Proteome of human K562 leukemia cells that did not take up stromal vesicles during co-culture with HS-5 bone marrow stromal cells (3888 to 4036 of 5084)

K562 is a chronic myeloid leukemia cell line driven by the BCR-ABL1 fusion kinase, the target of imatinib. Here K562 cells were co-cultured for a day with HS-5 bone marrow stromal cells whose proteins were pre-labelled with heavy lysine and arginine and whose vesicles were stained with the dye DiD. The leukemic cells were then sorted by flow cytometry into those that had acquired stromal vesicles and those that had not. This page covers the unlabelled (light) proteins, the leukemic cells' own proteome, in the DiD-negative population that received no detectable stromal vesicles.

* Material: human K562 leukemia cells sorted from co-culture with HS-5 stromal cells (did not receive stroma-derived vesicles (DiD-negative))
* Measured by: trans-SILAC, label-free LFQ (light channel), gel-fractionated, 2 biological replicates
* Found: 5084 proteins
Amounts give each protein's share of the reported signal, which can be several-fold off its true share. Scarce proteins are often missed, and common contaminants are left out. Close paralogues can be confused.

{"symbol": "TMEM120A", "description": "Transmembrane protein 120A", "amount (ppm)": 4.8, "detected in": "2/2"}
{"symbol": "MIOS", "description": "GATOR2 complex protein MIOS", "amount (ppm)": 4.8, "detected in": "2/2"}
{"symbol": "ATP5IF1", "description": "ATPase inhibitor, mitochondrial", "amount (ppm)": 4.8, "detected in": "1/2"}
{"symbol": "VPS28", "description": "Vacuolar protein sorting-associated protein 28 homolog", "amount (ppm)": 4.8, "detected in": "1/2"}
{"symbol": "RHOXF2/RHOXF2B", "description": "Rhox homeobox family member 2", "amount (ppm)": 4.8, "detected in": "1/2"}
{"symbol": "KIFC1", "description": "Kinesin-like protein KIFC1", "amount (ppm)": 4.8, "detected in": "2/2"}
{"symbol": "SLC5A3", "description": "Sodium/myo-inositol cotransporter", "amount (ppm)": 4.8, "detected in": "1/2"}
{"symbol": "DIS3L2", "description": "DIS3-like exonuclease 2", "amount (ppm)": 4.8, "detected in": "2/2"}
{"symbol": "NR3C1", "description": "Glucocorticoid receptor", "amount (ppm)": 4.7, "detected in": "2/2"}
{"symbol": "TOMM40L", "description": "Mitochondrial import receptor subunit TOM40B", "amount (ppm)": 4.7, "detected in": "1/2"}
{"symbol": "VPS26C", "description": "Vacuolar protein sorting-associated protein 26C", "amount (ppm)": 4.7, "detected in": "2/2"}
{"symbol": "CAMSAP2", "description": "Calmodulin-regulated spectrin-associated protein 2", "amount (ppm)": 4.7, "detected in": "1/2"}
{"symbol": "CSNK1G2", "description": "Casein kinase I isoform gamma-2", "amount (ppm)": 4.7, "detected in": "2/2"}
{"symbol": "SCO1", "description": "Protein SCO1 homolog, mitochondrial", "amount (ppm)": 4.7, "detected in": "1/2"}
{"symbol": "MSI2", "description": "RNA-binding protein Musashi homolog 2", "amount (ppm)": 4.7, "detected in": "2/2"}
{"symbol": "CXXC1", "description": "CXXC-type zinc finger protein 1", "amount (ppm)": 4.7, "detected in": "2/2"}
{"symbol": "USP32", "description": "Ubiquitin carboxyl-terminal hydrolase 32", "amount (ppm)": 4.7, "detected in": "2/2"}
{"symbol": "FIG4", "description": "Polyphosphoinositide phosphatase", "amount (ppm)": 4.7, "detected in": "1/2"}
{"symbol": "ARL3", "description": "ADP-ribosylation factor-like protein 3", "amount (ppm)": 4.7, "detected in": "2/2"}
{"symbol": "TAOK2", "description": "Serine/threonine-protein kinase TAO2", "amount (ppm)": 4.7, "detected in": "2/2"}
{"symbol": "PANX1", "description": "Pannexin-1", "amount (ppm)": 4.7, "detected in": "2/2"}
{"symbol": "MIX23", "description": "Protein MIX23", "amount (ppm)": 4.7, "detected in": "1/2"}
{"symbol": "MRPL40", "description": "Large ribosomal subunit protein mL40", "amount (ppm)": 4.7, "detected in": "1/2"}
{"symbol": "POGLUT1", "description": "Protein O-glucosyltransferase 1", "amount (ppm)": 4.7, "detected in": "2/2"}
{"symbol": "ITPKA", "description": "Inositol-trisphosphate 3-kinase A", "amount (ppm)": 4.7, "detected in": "2/2"}
{"symbol": "UVRAG", "description": "UV radiation resistance-associated gene protein", "amount (ppm)": 4.7, "detected in": "1/2"}
{"symbol": "SELENOT", "description": "Thioredoxin reductase-like selenoprotein T", "amount (ppm)": 4.7, "detected in": "2/2"}
{"symbol": "LCP2", "description": "Lymphocyte cytosolic protein 2", "amount (ppm)": 4.6, "detected in": "2/2"}
{"symbol": "ST6GALNAC1", "description": "Alpha-N-acetylgalactosaminide alpha-2,6-sialyltransferase 1", "amount (ppm)": 4.6, "detected in": "2/2"}
{"symbol": "POGK", "description": "Pogo transposable element with KRAB domain", "amount (ppm)": 4.6, "detected in": "2/2"}
{"symbol": "KIF13A", "description": "Kinesin-like protein KIF13A", "amount (ppm)": 4.6, "detected in": "2/2"}
{"symbol": "PHKA2", "description": "Phosphorylase b kinase regulatory subunit alpha, liver isoform", "amount (ppm)": 4.6, "detected in": "2/2"}
{"symbol": "NSMAF", "description": "Protein FAN", "amount (ppm)": 4.6, "detected in": "2/2"}
{"symbol": "COMMD9", "description": "COMM domain-containing protein 9", "amount (ppm)": 4.6, "detected in": "2/2"}
{"symbol": "GRB10", "description": "Growth factor receptor-bound protein 10", "amount (ppm)": 4.6, "detected in": "1/2"}
{"symbol": "LCMT2", "description": "tRNA wybutosine-synthesizing protein 4", "amount (ppm)": 4.6, "detected in": "2/2"}
{"symbol": "ERI3", "description": "ERI1 exoribonuclease 3", "amount (ppm)": 4.6, "detected in": "1/2"}
{"symbol": "PIGW", "description": "Glucosaminyl-phosphatidylinositol-acyltransferase PIGW", "amount (ppm)": 4.6, "detected in": "1/2"}
{"symbol": "UTRN", "description": "Utrophin", "amount (ppm)": 4.6, "detected in": "1/2"}
{"symbol": "PHF3", "description": "PHD finger protein 3", "amount (ppm)": 4.6, "detected in": "1/2"}
{"symbol": "RPUSD2", "description": "Pseudouridylate synthase RPUSD2", "amount (ppm)": 4.6, "detected in": "1/2"}
{"symbol": "TRAPPC6B", "description": "Trafficking protein particle complex subunit 6B", "amount (ppm)": 4.5, "detected in": "2/2"}
{"symbol": "TEC", "description": "Tyrosine-protein kinase Tec", "amount (ppm)": 4.5, "detected in": "2/2"}
{"symbol": "LACTB", "description": "Serine beta-lactamase-like protein LACTB, mitochondrial", "amount (ppm)": 4.5, "detected in": "2/2"}
{"symbol": "INO80", "description": "Chromatin-remodeling ATPase INO80", "amount (ppm)": 4.5, "detected in": "2/2"}
{"symbol": "NUDCD3", "description": "NudC domain-containing protein 3", "amount (ppm)": 4.5, "detected in": "1/2"}
{"symbol": "ZNF830", "description": "Zinc finger protein 830", "amount (ppm)": 4.5, "detected in": "1/2"}
{"symbol": "KATNA1", "description": "Katanin p60 ATPase-containing subunit A1", "amount (ppm)": 4.5, "detected in": "2/2"}
{"symbol": "EEFSEC", "description": "Selenocysteine-specific elongation factor", "amount (ppm)": 4.5, "detected in": "2/2"}
{"symbol": "FRY", "description": "Protein furry homolog", "amount (ppm)": 4.5, "detected in": "1/2"}
{"symbol": "BRPF1", "description": "Peregrin", "amount (ppm)": 4.5, "detected in": "2/2"}
{"symbol": "TRPM4", "description": "Transient receptor potential cation channel subfamily M member 4", "amount (ppm)": 4.4, "detected in": "2/2"}
{"symbol": "PTPMT1", "description": "Phosphatidylglycerophosphatase and protein-tyrosine phosphatase 1", "amount (ppm)": 4.4, "detected in": "2/2"}
{"symbol": "PMS1", "description": "PMS1 protein homolog 1", "amount (ppm)": 4.4, "detected in": "2/2"}
{"symbol": "CMTR2", "description": "Cap-specific mRNA (nucleoside-2'-O-)-methyltransferase 2", "amount (ppm)": 4.4, "detected in": "2/2"}
{"symbol": "RANBP10", "description": "Ran-binding protein 10", "amount (ppm)": 4.4, "detected in": "2/2"}
{"symbol": "EP300", "description": "Histone acetyltransferase p300", "amount (ppm)": 4.4, "detected in": "2/2"}
{"symbol": "FANCB", "description": "Fanconi anemia group B protein", "amount (ppm)": 4.3, "detected in": "2/2"}
{"symbol": "ETHE1", "description": "Persulfide dioxygenase ETHE1, mitochondrial", "amount (ppm)": 4.3, "detected in": "2/2"}
{"symbol": "KLHDC4", "description": "Kelch domain-containing protein 4", "amount (ppm)": 4.3, "detected in": "2/2"}
{"symbol": "ACBD6", "description": "Acyl-CoA-binding domain-containing protein 6", "amount (ppm)": 4.3, "detected in": "2/2"}
{"symbol": "PPP1R9B", "description": "Neurabin-2", "amount (ppm)": 4.3, "detected in": "2/2"}
{"symbol": "RAD1", "description": "Cell cycle checkpoint protein RAD1", "amount (ppm)": 4.3, "detected in": "1/2"}
{"symbol": "TBP/TBPL2", "description": "TATA-box-binding protein", "amount (ppm)": 4.3, "detected in": "1/2"}
{"symbol": "WIPI2", "description": "WD repeat domain phosphoinositide-interacting protein 2", "amount (ppm)": 4.3, "detected in": "2/2"}
{"symbol": "TGOLN2", "description": "Trans-Golgi network integral membrane protein 2", "amount (ppm)": 4.3, "detected in": "2/2"}
{"symbol": "BBC3", "description": "Bcl-2-binding component 3, isoforms 1/2", "amount (ppm)": 4.3, "detected in": "1/2"}
{"symbol": "NDST1", "description": "Bifunctional heparan sulfate N-deacetylase/N-sulfotransferase 1", "amount (ppm)": 4.2, "detected in": "2/2"}
{"symbol": "PKP1", "description": "Plakophilin-1", "amount (ppm)": 4.2, "detected in": "2/2"}
{"symbol": "NRDE2", "description": "Nuclear exosome regulator NRDE2", "amount (ppm)": 4.2, "detected in": "2/2"}
{"symbol": "TMEM65", "description": "Transmembrane protein 65", "amount (ppm)": 4.2, "detected in": "2/2"}
{"symbol": "MRPL14", "description": "Large ribosomal subunit protein uL14m", "amount (ppm)": 4.2, "detected in": "1/2"}
{"symbol": "PTCD2", "description": "Pentatricopeptide repeat-containing protein 2, mitochondrial", "amount (ppm)": 4.2, "detected in": "2/2"}
{"symbol": "KIF3A", "description": "Kinesin-like protein KIF3A", "amount (ppm)": 4.2, "detected in": "2/2"}
{"symbol": "PTPN7", "description": "Tyrosine-protein phosphatase non-receptor type 7", "amount (ppm)": 4.2, "detected in": "2/2"}
{"symbol": "RAB24", "description": "Ras-related protein Rab-24", "amount (ppm)": 4.2, "detected in": "1/2"}
{"symbol": "CCNH", "description": "Cyclin-H", "amount (ppm)": 4.2, "detected in": "1/2"}
{"symbol": "NAGLU", "description": "Alpha-N-acetylglucosaminidase", "amount (ppm)": 4.2, "detected in": "2/2"}
{"symbol": "MFSD4B", "description": "Sodium-dependent glucose transporter 1", "amount (ppm)": 4.2, "detected in": "1/2"}
{"symbol": "XPNPEP3", "description": "Xaa-Pro aminopeptidase 3", "amount (ppm)": 4.2, "detected in": "1/2"}
{"symbol": "NUDT9", "description": "ADP-ribose pyrophosphatase, mitochondrial", "amount (ppm)": 4.2, "detected in": "2/2"}
{"symbol": "ASB6", "description": "Ankyrin repeat and SOCS box protein 6", "amount (ppm)": 4.2, "detected in": "2/2"}
{"symbol": "ALG11", "description": "GDP-Man:Man(3)GlcNAc(2)-PP-Dol alpha-1,2-mannosyltransferase", "amount (ppm)": 4.2, "detected in": "2/2"}
{"symbol": "GPR108", "description": "Protein GPR108", "amount (ppm)": 4.1, "detected in": "1/2"}
{"symbol": "GFM2", "description": "Ribosome-releasing factor 2, mitochondrial", "amount (ppm)": 4.1, "detected in": "2/2"}
{"symbol": "NFKB2", "description": "Nuclear factor NF-kappa-B p100 subunit", "amount (ppm)": 4.1, "detected in": "2/2"}
{"symbol": "RTF1", "description": "RNA polymerase-associated protein RTF1 homolog", "amount (ppm)": 4.1, "detected in": "1/2"}
{"symbol": "ZNF277", "description": "Zinc finger protein 277", "amount (ppm)": 4.1, "detected in": "1/2"}
{"symbol": "FAM83D", "description": "Protein FAM83D", "amount (ppm)": 4.1, "detected in": "2/2"}
{"symbol": "IRF2BP2", "description": "Interferon regulatory factor 2-binding protein 2", "amount (ppm)": 4.1, "detected in": "1/2"}
{"symbol": "ARL15", "description": "ADP-ribosylation factor-like protein 15", "amount (ppm)": 4.1, "detected in": "1/2"}
{"symbol": "DAPK3", "description": "Death-associated protein kinase 3", "amount (ppm)": 4.1, "detected in": "1/2"}
{"symbol": "MAPKAP1", "description": "Target of rapamycin complex 2 subunit MAPKAP1", "amount (ppm)": 4.1, "detected in": "2/2"}
{"symbol": "NUP50", "description": "Nuclear pore complex protein Nup50", "amount (ppm)": 4.1, "detected in": "2/2"}
{"symbol": "MAP2K7", "description": "Dual specificity mitogen-activated protein kinase kinase 7", "amount (ppm)": 4.1, "detected in": "2/2"}
{"symbol": "DNAJC1", "description": "DnaJ homolog subfamily C member 1", "amount (ppm)": 4.1, "detected in": "2/2"}
{"symbol": "CRYZL1", "description": "Quinone oxidoreductase-like protein 1", "amount (ppm)": 4.1, "detected in": "1/2"}
{"symbol": "PDCD2L", "description": "Programmed cell death protein 2-like", "amount (ppm)": 4.1, "detected in": "2/2"}
{"symbol": "AIDA", "description": "Axin interactor, dorsalization-associated protein", "amount (ppm)": 4, "detected in": "1/2"}
{"symbol": "RBM26", "description": "RNA-binding protein 26", "amount (ppm)": 4, "detected in": "1/2"}
{"symbol": "FKBP9", "description": "Peptidyl-prolyl cis-trans isomerase FKBP9", "amount (ppm)": 4, "detected in": "2/2"}
{"symbol": "SHKBP1", "description": "SH3KBP1-binding protein 1", "amount (ppm)": 4, "detected in": "2/2"}
{"symbol": "GEMIN6", "description": "Gem-associated protein 6", "amount (ppm)": 4, "detected in": "1/2"}
{"symbol": "DNAH5", "description": "Dynein axonemal heavy chain 5", "amount (ppm)": 4, "detected in": "1/2"}
{"symbol": "NCKIPSD", "description": "NCK-interacting protein with SH3 domain", "amount (ppm)": 4, "detected in": "2/2"}
{"symbol": "PTPN9", "description": "Tyrosine-protein phosphatase non-receptor type 9", "amount (ppm)": 4, "detected in": "2/2"}
{"symbol": "PARL", "description": "Presenilin-associated rhomboid-like protein, mitochondrial", "amount (ppm)": 4, "detected in": "1/2"}
{"symbol": "TOX4", "description": "TOX high mobility group box family member 4", "amount (ppm)": 4, "detected in": "1/2"}
{"symbol": "TGS1", "description": "Trimethylguanosine synthase", "amount (ppm)": 4, "detected in": "2/2"}
{"symbol": "GATAD2B", "description": "Transcriptional repressor p66-beta", "amount (ppm)": 4, "detected in": "1/2"}
{"symbol": "STAG1", "description": "Cohesin subunit SA-1", "amount (ppm)": 4, "detected in": "2/2"}
{"symbol": "GPD1L", "description": "Glycerol-3-phosphate dehydrogenase 1-like protein", "amount (ppm)": 4, "detected in": "2/2"}
{"symbol": "RBM6", "description": "RNA-binding protein 6", "amount (ppm)": 4, "detected in": "1/2"}
{"symbol": "DTL", "description": "Denticleless protein homolog", "amount (ppm)": 3.9, "detected in": "1/2"}
{"symbol": "AACS", "description": "Acetoacetyl-CoA synthetase", "amount (ppm)": 3.9, "detected in": "2/2"}
{"symbol": "PISD", "description": "Phosphatidylserine decarboxylase proenzyme, mitochondrial", "amount (ppm)": 3.9, "detected in": "2/2"}
{"symbol": "ZCCHC8", "description": "Zinc finger CCHC domain-containing protein 8", "amount (ppm)": 3.9, "detected in": "1/2"}
{"symbol": "RNASET2", "description": "Ribonuclease T2", "amount (ppm)": 3.8, "detected in": "2/2"}
{"symbol": "SLC38A2", "description": "Sodium-coupled neutral amino acid symporter 2", "amount (ppm)": 3.8, "detected in": "2/2"}
{"symbol": "POLG", "description": "DNA polymerase subunit gamma-1", "amount (ppm)": 3.8, "detected in": "2/2"}
{"symbol": "C8orf82", "description": "UPF0598 protein C8orf82", "amount (ppm)": 3.8, "detected in": "2/2"}
{"symbol": "USP25", "description": "Ubiquitin carboxyl-terminal hydrolase 25", "amount (ppm)": 3.8, "detected in": "2/2"}
{"symbol": "AP5B1", "description": "AP-5 complex subunit beta-1", "amount (ppm)": 3.8, "detected in": "2/2"}
{"symbol": "UBE2G1", "description": "Ubiquitin-conjugating enzyme E2 G1", "amount (ppm)": 3.8, "detected in": "1/2"}
{"symbol": "TARBP2", "description": "RISC-loading complex subunit TARBP2", "amount (ppm)": 3.8, "detected in": "2/2"}
{"symbol": "HAUS2", "description": "HAUS augmin-like complex subunit 2", "amount (ppm)": 3.8, "detected in": "2/2"}
{"symbol": "URGCP", "description": "Up-regulator of cell proliferation", "amount (ppm)": 3.8, "detected in": "2/2"}
{"symbol": "PHF2", "description": "Lysine-specific demethylase PHF2", "amount (ppm)": 3.8, "detected in": "1/2"}
{"symbol": "ELMO2", "description": "Engulfment and cell motility protein 2", "amount (ppm)": 3.8, "detected in": "2/2"}
{"symbol": "UBE2V2", "description": "Ubiquitin-conjugating enzyme E2 variant 2", "amount (ppm)": 3.8, "detected in": "1/2"}
{"symbol": "MTM1", "description": "Myotubularin", "amount (ppm)": 3.7, "detected in": "2/2"}
{"symbol": "MED4", "description": "Mediator of RNA polymerase II transcription subunit 4", "amount (ppm)": 3.7, "detected in": "1/2"}
{"symbol": "PLEKHG4", "description": "Puratrophin-1", "amount (ppm)": 3.7, "detected in": "2/2"}
{"symbol": "KDM5A", "description": "Lysine-specific demethylase 5A", "amount (ppm)": 3.7, "detected in": "1/2"}
{"symbol": "NSUN6", "description": "tRNA (cytosine(72)-C(5))-methyltransferase NSUN6", "amount (ppm)": 3.7, "detected in": "1/2"}
{"symbol": "CLK3", "description": "Dual specificity protein kinase CLK3", "amount (ppm)": 3.7, "detected in": "2/2"}
{"symbol": "FEM1B", "description": "Protein fem-1 homolog B", "amount (ppm)": 3.7, "detected in": "2/2"}
{"symbol": "SUCO", "description": "SUN domain-containing ossification factor", "amount (ppm)": 3.7, "detected in": "2/2"}
{"symbol": "CTDP1", "description": "RNA polymerase II subunit A C-terminal domain phosphatase", "amount (ppm)": 3.7, "detected in": "1/2"}
{"symbol": "METTL14", "description": "N(6)-adenosine-methyltransferase non-catalytic subunit METTL14", "amount (ppm)": 3.7, "detected in": "1/2"}
{"symbol": "TATDN1", "description": "Deoxyribonuclease TATDN1", "amount (ppm)": 3.7, "detected in": "2/2"}
{"symbol": "UGT8", "description": "2-hydroxyacylsphingosine 1-beta-galactosyltransferase", "amount (ppm)": 3.7, "detected in": "2/2"}
{"symbol": "TRAPPC13", "description": "Trafficking protein particle complex subunit 13", "amount (ppm)": 3.7, "detected in": "1/2"}
{"symbol": "ATRN", "description": "Attractin", "amount (ppm)": 3.7, "detected in": "2/2"}
{"symbol": "PAPOLG", "description": "Poly(A) polymerase gamma", "amount (ppm)": 3.7, "detected in": "2/2"}
{"symbol": "DDHD2", "description": "Triacylglycerol hydrolase DDHD2", "amount (ppm)": 3.7, "detected in": "2/2"}
{"symbol": "POMGNT2", "description": "Protein O-linked-mannose beta-1,4-N-acetylglucosaminyltransferase 2", "amount (ppm)": 3.6, "detected in": "1/2"}
{"symbol": "FASTKD3", "description": "FAST kinase domain-containing protein 3, mitochondrial", "amount (ppm)": 3.6, "detected in": "1/2"}
{"symbol": "WDR59", "description": "GATOR2 complex protein WDR59", "amount (ppm)": 3.6, "detected in": "2/2"}